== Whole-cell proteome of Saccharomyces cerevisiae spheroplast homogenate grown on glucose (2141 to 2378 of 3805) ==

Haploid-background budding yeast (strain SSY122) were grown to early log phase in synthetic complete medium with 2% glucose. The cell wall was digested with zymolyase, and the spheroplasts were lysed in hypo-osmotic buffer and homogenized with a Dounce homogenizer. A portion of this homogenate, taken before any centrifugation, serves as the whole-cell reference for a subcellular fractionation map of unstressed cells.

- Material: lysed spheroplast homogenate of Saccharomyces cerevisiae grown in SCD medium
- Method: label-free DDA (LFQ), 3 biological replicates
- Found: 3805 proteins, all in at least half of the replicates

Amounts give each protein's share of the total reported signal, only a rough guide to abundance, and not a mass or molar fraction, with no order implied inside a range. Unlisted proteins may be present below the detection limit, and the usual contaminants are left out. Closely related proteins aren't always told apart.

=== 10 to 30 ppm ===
gene	protein name
ABD1	mRNA cap guanine-N(7) methyltransferase
ADD66	Proteasome assembly chaperone 2
AGP1	General amino acid permease AGP1
AIM17	Probable oxidoreductase AIM17
AIM36	Altered inheritance of mitochondria protein 36, mitochondrial
AIM41	Altered inheritance of mitochondria protein 41, mitochondrial
AKL1	Serine/threonine-protein kinase AKL1
ALE1	Lysophospholipid acyltransferase
ALG5	Dolichyl-phosphate beta-glucosyltransferase
ALR1	Magnesium transporter ALR1
ALT2	Inactive alanine aminotransferase
ANT1	Peroxisomal adenine nucleotide transporter 1
APL6	AP-3 complex subunit beta
APM3	AP-3 complex subunit mu
APS3	AP-3 complex subunit sigma
ARF3	ADP-ribosylation factor 3
ATG33	Autophagy-related protein 33
ATG42	Vacuolar serine-type carboxypeptidase ATG42
ATM1	Iron-sulfur clusters transporter ATM1, mitochondrial
ATX1	Copper chaperone ATX1
AUR1	Inositol phosphorylceramide synthase catalytic subunit AUR1
AVL9	Late secretory pathway protein AVL9
AVT1	Vacuolar amino acid transporter 1
AVT7	Vacuolar amino acid transporter 7
BAT2	Branched-chain-amino-acid aminotransferase, cytosolic
BET3	Trafficking protein particle complex subunit BET3
BIO2	Biotin synthase, mitochondrial
BOL3	BolA-like protein 3
BUL1	Ubiquitin ligase-binding protein BUL1
BUR2	Protein BUR2
CAB3	Coenzyme A biosynthesis protein 3
CBK1	Serine/threonine-protein kinase CBK1
CBP6	Cytochrome B pre-mRNA-processing protein 6
CHS1	Chitin synthase 1
COA6	Cytochrome c oxidase assembly factor 6
COQ11	MIOREX complex component 2
COS1/COS3/COS2	Protein COS1
COY1	Protein CASP
CST26	2-acyl-1-lysophosphatidylinositol acyltransferase
CYT2	Holocytochrome-c1 synthase
DAP2	Dipeptidyl aminopeptidase B
DFG5	Mannan endo-1,6-alpha-mannosidase DFG5
DIG1	Down-regulator of invasive growth 1
DMA2	E3 ubiquitin-protein ligase DMA2
DNF1	Phospholipid-transporting ATPase DNF1
DOS2	Protein DOS2
DPH6	Diphthine--ammonia ligase
DUR1,2	Urea amidolyase
DUS1	tRNA-dihydrouridine(16/17) synthase [NAD(P)(+)]
EHD3	Small ribosomal subunit protein mS47
ELO1	Fatty acid elongase 1
ELP6	Elongator complex protein 6
EMC10	Endoplasmic reticulum membrane protein complex subunit 10
ERP3	Protein ERP3
ERV1	Mitochondrial FAD-linked sulfhydryl oxidase ERV1
FLC1	Flavin carrier protein 1
FLC3	Putative flavin carrier protein 3
FMP42	Protein FMP42
FRE1	Ferric/cupric reductase transmembrane component 1
FSH3	Family of serine hydrolases 3
FUN30	ATP-dependent helicase FUN30
GAL83	SNF1 protein kinase subunit beta-3
GCG1	Glutathione-specific gamma-glutamylcyclotransferase
GFD1	mRNA transport factor GFD1
GPI10	GPI mannosyltransferase 3
GPM3	Phosphoglycerate mutase 3
GPN3	GPN-loop GTPase 3
GPT2	Glycerol-3-phosphate O-acyltransferase 2
GRE2	NADPH-dependent methylglyoxal reductase GRE2
GUT2	Glycerol-3-phosphate dehydrogenase, mitochondrial
HAT1	Histone acetyltransferase type B catalytic subunit
HAT2	Histone acetyltransferase type B subunit 2
HEH2	Inner nuclear membrane protein HEH2
HEL2	E3 ubiquitin-protein ligase HEL2
HMG2	3-hydroxy-3-methylglutaryl-coenzyme A reductase 2
HNM1	Choline transporter
HRQ1	ATP-dependent helicase HRQ1
HSE1	Class E vacuolar protein-sorting machinery protein HSE1
ICP55	Intermediate cleaving peptidase 55
IGO2	mRNA stability protein IGO2
IMG2	Large ribosomal subunit protein mL49
IMH1	Golgin IMH1
IML2	Inclusion body clearance protein IML2
IXR1	Intrastrand cross-link recognition protein
JIP5	WD repeat-containing protein JIP5
KRE5	Killer toxin-resistance protein 5
KTD1	Protein-toxin resistance protein KTD1
KTR4	Probable mannosyltransferase KTR4
LAS17	Proline-rich protein LAS17
LDB7	Chromatin structure-remodeling complex protein RSC14
LEA1	U2 small nuclear ribonucleoprotein A'
LEC1	PX domain-containing protein LEC1
LNP1	Endoplasmic reticulum junction formation protein lunapark
LOA1	Lysophosphatidic acid:oleoyl-CoA acyltransferase 1
MCM4	DNA replication licensing factor MCM4
MCM6	DNA replication licensing factor MCM6
MCM7	DNA replication licensing factor MCM7
MCP2	ABC1 family protein MCP2
MDH2	Malate dehydrogenase, cytoplasmic
MDM35	Mitochondrial distribution and morphology protein 35
MEP2	Ammonium transporter MEP2
MGM1	Dynamin-like GTPase MGM1, mitochondrial
MIC12	MICOS complex subunit MIC12
MID2	Cell wall integrity sensor MID2
MIT1	Transcriptional regulator MIT1
MKK2	MAP kinase kinase MKK2/SSP33
MLP1	Protein MLP1
MMS1	E3 ubiquitin-protein ligase linker protein MMS1
MON2	Protein MON2
MRP17	Small ribosomal subunit protein bS6m
MRPL16	Large ribosomal subunit protein uL16m
MRPL25	Large ribosomal subunit protein mL59
MRPS12	Small ribosomal subunit protein uS12m
MRX12	MIOREX complex component 12
MSD1	Aspartate--tRNA ligase, mitochondrial
MSH2	DNA mismatch repair protein MSH2
MSN5	Protein MSN5
MTR10	mRNA transport regulator MTR10
MUD2	Splicing factor MUD2
MYO4	Myosin-4
MZM1	Mitochondrial zinc maintenance protein 1, mitochondrial
NAB6	RNA-binding protein NAB6
NAR1	Cytosolic Fe-S cluster assembly factor NAR1
NAT3	N-terminal acetyltransferase B complex catalytic subunit NAT3
NBP35	Cytosolic Fe-S cluster assembly factor NBP35
NOP8	60S ribosome subunit biogenesis protein NOP8
NTC20	Pre-mRNA-splicing factor NTC20
NTH1	Cytosolic neutral trehalase
NUP1	Nucleoporin NUP1
OTU2	OTU domain-containing protein 2
PAL1	Protein PAL1
PBA1	Proteasome chaperone 1
PBS2	MAP kinase kinase PBS2
PDR15	ATP-dependent permease PDR15
PEP5	E3 ubiquitin-protein ligase PEP5
PEX19	Peroxisomal membrane protein import receptor PEX19
PHA2	Probable prephenate dehydratase
PKP2	[Pyruvate dehydrogenase (acetyl-transferring)] kinase 2, mitochondrial
PKR1	V-type ATPase assembly factor PKR1
PMT6	Dolichyl-phosphate-mannose--protein mannosyltransferase 6
POL3	DNA polymerase delta catalytic subunit
POR2	Non-selective voltage-gated ion channel 2
PPA2	Inorganic pyrophosphatase, mitochondrial
PPH21	Serine/threonine-protein phosphatase PP2A-1 catalytic subunit
PRM15	Phosphoribomutase
PRP19	Pre-mRNA-processing factor 19
PRR1	Serine/threonine-protein kinase PRR1
PSP1	Protein PSP1
PTC1	Protein phosphatase 2C homolog 1
PXP2	Peroxisomal protein 2
RBA50	RNA polymerase II-associated protein RBA50
RBK1	Ribokinase
RCF1	Respiratory supercomplex factor 1, mitochondrial
RCM1	25S rRNA (cytosine(2278)-C(5))-methyltransferase
REG1	Resistance to glucose repression protein 1
REX3	RNA exonuclease 3
RKM1	Ribosomal lysine N-methyltransferase 1
RKM4	Ribosomal lysine N-methyltransferase 4
RNA15	mRNA 3'-end-processing protein RNA15
RPC17	DNA-directed RNA polymerase III subunit RPC9
RPM2	Ribonuclease P protein component, mitochondrial
RPP1	Ribonuclease P/MRP protein subunit RPP1
RRP36	rRNA biogenesis protein RRP36
RRP46	Exosome complex component RRP46
SAD1	Pre-mRNA-splicing factor SAD1
SCT1	Glycerol-3-phosphate O-acyltransferase 1
SDH8	Succinate dehydrogenase assembly factor 4, mitochondrial
SDS24	Protein SDS24
SEC10	Exocyst complex component SEC10
SEC11	Signal peptidase complex catalytic subunit SEC11
SEG1	Eisosome protein SEG1
SET2	Histone-lysine N-methyltransferase, H3 lysine-36 specific
SFB2	SED5-binding protein 2
SFT2	Protein transport protein SFT2
SGD1	Suppressor of glycerol defect protein 1
SGT1	Protein SGT1
SGV1	Serine/threonine-protein kinase BUR1
SIM1	Probable secreted beta-glucosidase SIM1
SLM4	Protein SLM4
SMC1	Structural maintenance of chromosomes protein 1
SMD2	Small nuclear ribonucleoprotein Sm D2
SNF12	Transcription regulatory protein SNF12
SNT1	Probable DNA-binding protein SNT1
SNU71	U1 small nuclear ribonucleoprotein component SNU71
SNX3	Sorting nexin-3
SPB4	ATP-dependent rRNA helicase SPB4
SPC1	Signal peptidase complex subunit 1
SPT4	Transcription elongation factor SPT4
SRB2	Mediator of RNA polymerase II transcription subunit 20
SRC1	Inner nuclear membrane protein SRC1
SRN2	Protein SRN2
SRP102	Signal recognition particle receptor subunit beta
STF1	F(1)-ATPase inhibitor STF1, mitochondrial
STT4	Phosphatidylinositol 4-kinase STT4
STU2	Protein STU2
SWA2	Auxilin-like clathrin uncoating factor SWA2
TAH11	Cell division cycle protein CDT1
TFA2	Transcription initiation factor IIE subunit beta
TFC7	Transcription factor tau 55 kDa subunit
TGL1	Sterol esterase TGL1
THO2	THO complex subunit 2
TOP3	DNA topoisomerase 3
TPK3	cAMP-dependent protein kinase type 3
TPO1	Polyamine transporter 1
TRZ1	Ribonuclease Z
TSC3	Serine palmitoyltransferase-regulating protein TSC3
TY1B-LR3	Transposon Ty1-LR3 Gag-Pol polyprotein
TY2B-GR1	Transposon Ty2-GR1 Gag-Pol polyprotein
UBA4	Adenylyltransferase and sulfurtransferase UBA4
UBP10	Ubiquitin carboxyl-terminal hydrolase 10
UBP15	Ubiquitin carboxyl-terminal hydrolase 15
UBX2	UBX domain-containing protein 2
UFD1	Ubiquitin fusion degradation protein 1
URA8	CTP synthase 2
URH1	Uridine nucleosidase
UTP30	Ribosome biogenesis protein UTP30
VAC14	Vacuole morphology and inheritance protein 14
VPS41	Vacuolar protein sorting-associated protein 41
VPS5	Vacuolar protein sorting-associated protein 5
VTC3	Vacuolar transporter chaperone 3 complex subunit 3
WHI3	Protein WHI3
YAP1802	Clathrin coat assembly protein AP180B
YBL029C-A	UPF0768 protein YBL029C-A
YBR053C	Uncharacterized protein YBR053C
YCK3	Casein kinase I homolog 3
YER134C	Putative magnesium-dependent phosphatase YER134C
YGL140C	Uncharacterized membrane protein YGL140C
YGR017W	Uncharacterized protein YGR017W
YGR111W	Uncharacterized protein YGR111W
YGR283C	Putative methyltransferase YGR283C
YHR122W	MIP18 family protein YHR122W
YLR118C	Acyl-protein thioesterase 1
YMC2	Carrier protein YMC2, mitochondrial
YMR209C	Uncharacterized protein YMR209C
YNL040W	Putative alanyl-tRNA editing protein alaX
YNL320W	Uncharacterized membrane protein YNL320W
ZDS2	Protein ZDS2
ZIM17	Mitochondrial protein import protein ZIM17